**ZMO0638 – Uncharacterized protein in Zymomonas mobilis**

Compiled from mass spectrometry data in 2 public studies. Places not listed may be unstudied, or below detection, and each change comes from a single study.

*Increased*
oxygen exposure for 60 min vs anaerobic time zero, in Zymomonas mobilis ZM4 cultures in minimal glucose medium: 2.1× (n=3)
oxygen exposure for 120 min vs anaerobic time zero, in Zymomonas mobilis ZM4 cultures in minimal glucose medium: 1.7× (n=3)

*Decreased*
ammonium-limited shift to N2 fixation (1 h) vs ammonium-replete control at 1 h, in anaerobic minimal-medium cultures of Zymomonas mobilis ZM4 grown on glucose: 1.7× (n=2)
ammonium-limited shift to N2 fixation (2 h) vs ammonium-replete control at 2 h, in anaerobic minimal-medium cultures of Zymomonas mobilis ZM4 grown on glucose: 2.2× (n=2)
6 h vs first sample during ammonium-limited shift to N2 fixation, in anaerobic minimal-medium cultures of Zymomonas mobilis ZM4 grown on glucose: 1.8× (n=3)